purC Phosphoribosylaminoimidazole-succinocarboxamide synthase, Streptomyces coelicolor

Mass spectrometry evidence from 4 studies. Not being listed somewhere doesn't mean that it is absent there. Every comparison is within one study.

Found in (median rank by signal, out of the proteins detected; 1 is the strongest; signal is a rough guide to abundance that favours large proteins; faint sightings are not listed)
* cultured cells; no. 540 of 1900 (4 studies, 320 to 680)

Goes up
* Streptomyces coelicolor colonies grown on SFM agar | strain 2H1I vs wild type | 2.3x (n=3)
* Streptomyces coelicolor colonies grown on SFM agar | strain 9H1A vs wild type | 1.5x (n=3)